SAUSA300_2053, YwpF protein, Staphylococcus aureus

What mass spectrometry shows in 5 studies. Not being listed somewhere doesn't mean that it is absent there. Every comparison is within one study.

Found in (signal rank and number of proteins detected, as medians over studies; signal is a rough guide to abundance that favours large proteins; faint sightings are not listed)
- cultured cells	rank 720 of 1600 (4 studies, 580 to 940)

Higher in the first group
- Staphylococcus aureus USA300 JE2 transposon mutants grown overnight in Todd Hewitt broth; Stk1 (pknB) disruption vs control sdrE disruption: 2x (n=4)
- cells of Staphylococcus aureus USA300 LAC grown in TSB; 16 h vs 3 h of growth: 1.8x (n=4)
- Staphylococcus aureus USA300 JE2 cultures in BHI broth; cefazolin (16 µg/mL) vs untreated: 10x (n=3)
- Staphylococcus aureus JE2 (MRSA) cultures grown on agar; growth on bovine serum vs growth on BHI: 1.7x (n=5)